# PUS10, tRNA pseudouridine synthase Pus10, Homo sapiens

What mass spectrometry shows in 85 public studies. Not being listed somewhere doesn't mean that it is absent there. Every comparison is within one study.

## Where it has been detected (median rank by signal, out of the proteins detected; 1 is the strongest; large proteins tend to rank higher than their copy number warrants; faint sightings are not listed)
iPSC-derived macrophages | #1800 of 9100 (1 study)
OECM-1 cells | #2100 of 6700 (1 study)
VL-17A cells | #2800 of 6100 (1 study)
HepG2 cells | #3200 of 7700 (13 studies, middle half 2600 to 4000)
T2 cells | #2500 of 4700 (1 study)
low-grade serous ovarian carcinoma cell lines | #2900 of 5500 (1 study)
DLD-1 cells | #3800 of 8900 (3 studies, 3500 to 6200)
PANC-1 cells | #3100 of 5900 (1 study)
lymphoma cell lines | #3900 of 9100 (1 study)
mammary epithelial and breast cancer cell lines | #2800 of 4300 (1 study)
Merkel cell carcinoma xenograft tumor (Homo sapiens with Mus musculus) | #4500 of 11000 (1 study)
LS180 cells | #4500 of 11000 (1 study)
Huh7 cells (Homo sapiens with Severe acute respiratory syndrome coronavirus 2) | #3800 of 7600 (1 study)
22Rv1 cells | #3800 of 7300 (1 study)
Huh7 cells (Homo sapiens with SARS coronavirus) | #3600 of 6500 (1 study)
293T cells | #4000 of 7600 (1 study)
293T cells (Homo sapiens with Severe acute respiratory syndrome coronavirus 2) | #4000 of 7600 (1 study)
AML cells | #3600 of 5700 (1 study)
OV81.2 cells | #4000 of 7200 (1 study)
Huh7 cells | #4400 of 8200 (5 studies, 3800 to 5500)
OCI-Ly1 cells | #4400 of 7900 (1 study)
Huh7 cells (Homo sapiens with MERS coronavirus) | #4100 of 6900 (1 study)
NALM-6 cells | #4600 of 8100 (1 study)
JeKo-1 cells | #3800 of 5500 (1 study)
HUVEC-CS cells | #4000 of 5900 (1 study)
embryoid bodies | #4400 of 7200 (1 study)
K562 cells | #4500 of 7200 (6 studies, 1000 to 4700)
VCaP cells | #4500 of 7100 (1 study)
RC-K8 cells | #4700 of 7800 (1 study)
HEK293T cells | #5000 of 8500 (4 studies, 4400 to 6400)
MDA-MB-468 cells | #5700 of 11000 (1 study)
A549 cells | #5100 of 8700 (2 studies)
CD34+ hematopoietic stem/progenitor cells | #4600 of 7000 (1 study)
RKO cells | #4600 of 7000 (1 study)
U937 cells | #4700 of 7300 (1 study)
mobilized peripheral blood CD34+ cells | #5100 of 8300 (1 study)
leukemic stem/progenitor cells | #5000 of 7800 (1 study)
SW480 cells | #5000 of 7900 (1 study)
1321N1 cells | #5900 of 11000 (1 study)
SW620 cells | #5000 of 7900 (1 study)
aortic endothelial cells | #5300 of 8600 (1 study)
JJN-3 cells | #5300 of 8400 (1 study)
brain endothelial cells | #5300 of 8500 (1 study)
lung endothelial cells | #5300 of 8500 (1 study)
mesenchymal stem cells | #5000 of 7500 (1 study)
MEG-01 cells | #5000 of 7400 (1 study)
HT-29 cells | #5300 of 8300 (2 studies, 4000 to 6700)
NCI-H929 cells | #5400 of 8500 (1 study)
HFFF-TERT fibroblasts (Homo sapiens with Human betaherpesvirus 5) | #5200 of 7800 (1 study)
foreskin fibroblasts | #5000 of 7200 (1 study)
BT-20 cells | #5300 of 8100 (1 study)
induced pluripotent stem cells | #5500 of 8400 (2 studies, 4600 to 6300)
A-498 cells | #5100 of 7400 (1 study)
HEK293 cells | #6200 of 11000 (1 study)
Caco-2 cells (Homo sapiens with Severe acute respiratory syndrome coronavirus 2) | #5100 of 7400 (1 study)
U2OS cells | #5600 of 8700 (2 studies, 5100 to 6100)
SH-SY5Y cells | #5900 of 9500 (2 studies, 5600 to 6200)
MCF-7 cells | #5400 of 7800 (1 study)
MM.1S cells | #5600 of 8300 (1 study)
LNCaP cells | #5800 of 8800 (1 study)
A549 cells (Homo sapiens with Influenza A virus) | #5700 of 8600 (1 study)
blood outgrowth endothelial cells | #5700 of 8300 (1 study)
trophectoderm-like cells | #5800 of 8600 (1 study)
Jurkat cells | #5700 of 8400 (2 studies, 5200 to 6300)
HUVEC | #5900 of 8900 (2 studies, 5600 to 6300)
D283 Med cells | #6300 of 9600 (1 study)
kidney tubular epithelial cells | #6400 of 9200 (1 study)
prostate cancer cells | #6600 of 9600 (1 study)
HCT116 cells | #7100 of 11000 (1 study)
SK-MEL-28 cells | #7400 of 11000 (1 study)

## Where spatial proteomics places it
nucleus | NCI-H1568 cells, NCI-H1975 cells, NCI-H2009 cells, SGBS preadipocytes
nucleosol | HCC827 cells, MCF7 cells

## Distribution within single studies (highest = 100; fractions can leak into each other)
pleura cancer cell lines 100, liver cancer cell lines 56, biliary tract cancer cell lines 53, haematopoietic and lymphoid cancer cell lines 49, down to esophagus cancer cell lines 28
HCC1569 cells 100, SK-BR-3 cells 79, HCC70 cells 67, HCC1954 cells 62, down to BT-549 cells 36
PANC-1 cells 100, SW1990 cells 12, AsPC-1 cells 9, MIA PaCa-2 cells 1

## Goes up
EBV infection (4 days) vs uninfected [primary B cells isolated from human peripheral blood and cultured]: 1.6-fold (n=3)
EBV infection (7 days) vs uninfected [primary B cells isolated from human peripheral blood and cultured]: 1.7-fold (n=3)
embryoid body differentiation vs undifferentiated stem cells [embryoid bodies differentiated from human HS980 embryonic stem cells vs human HS980 embryonic stem cells]: 1.3-fold (n=3)
dengue virus 2 infection vs mock, in empty-vector control cells [human Huh7.5 hepatoma cells transduced with lentivirus]: quantified only in control DENV (n=5)
day 8 vs day 0 of neuronal differentiation [H9 human embryonic stem cells differentiating into induced neurons by NGN2 induction]: 1.6-fold (n=2)
day 10 vs day 0 of neuronal differentiation [H9 human embryonic stem cells differentiating into induced neurons by NGN2 induction]: 1.5-fold (n=2)
day 4 of differentiation vs day 0 iPSCs [human Ff-I01 iPSCs differentiated into hepatocyte-like cells in 2D culture]: 1.6-fold (n=2)
day 7 of differentiation vs day 0 iPSCs [human Ff-I01 iPSCs differentiated into hepatocyte-like cells in 2D culture]: 2.1-fold (n=3)
day 9 of differentiation vs day 0 iPSCs [human Ff-I01 iPSCs differentiated into hepatocyte-like cells in 2D culture]: 1.8-fold (n=3)
day 11 of differentiation vs day 0 iPSCs [human Ff-I01 iPSCs differentiated into hepatocyte-like cells in 2D culture]: 1.7-fold (n=3); this study has 2 more such comparisons
wheldone (1 µM, 24 h) vs DMSO [human OV231 ovarian cancer cells]: 3.1-fold (n=3)
10 µM TCBPS vs DMSO (8 days) [in vitro differentiated human SGBS adipocytes]: 1.7-fold (n=4)
differentiation for 10 days vs undifferentiated, wild type [human SH-SY5Y neuroblastoma cells]: 1.6-fold (n=3)

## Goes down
serum starvation (0.01% FBS, 1 day) vs complete medium [proliferative early-passage human IMR90 lung fibroblasts]: 1.5-fold (n=3)
day 1 vs day 0 of neuronal differentiation [H9 human embryonic stem cells differentiating into induced neurons by NGN2 induction]: 1.4-fold (n=2)
tamoxifen-resistant (TAMR) vs parental, both serum-starved and unstimulated [human MCF7 breast cancer cells]: 1.9-fold (n=3)
WEHI-092 (10 µM, 24 h) vs DMSO [human MDA-MB-231 breast cancer cells]: 2.2-fold (n=5)
WEHI-092 (24 h) vs DMSO [human MDA-MB-231 breast cancer cells]: 2.2-fold (n=5)
JNJ-64619178 plus indisulam (96 h) vs DMSO [human PSN1 pancreatic cancer cells]: 1.6-fold (n=8)
day 8 vs day 0 of neuronal induction, 2D culture [human ReNcell neural stem cells differentiated into neurons]: 1.7-fold (n=2)
day 18 vs day 0 of neuronal induction, 2D culture [human ReNcell neural stem cells differentiated into neurons]: 2.2-fold (n=2)
10 µM TBBPA vs DMSO (8 days) [in vitro differentiated human SGBS adipocytes]: 1.9-fold (n=4)
1 nM R1881 for 14 h vs DMSO [human VCaP prostate cancer cells after 2 days in hormone-deprived medium]: 1.5-fold (n=3)
reconditioning with whole blood vs decellularized [tissue-engineered human veins]: 1.6-fold (n=15)

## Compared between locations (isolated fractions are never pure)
HepG2 cells vs PH5CH hepatocytes [Homo sapiens]: 7.5-fold higher (n=3)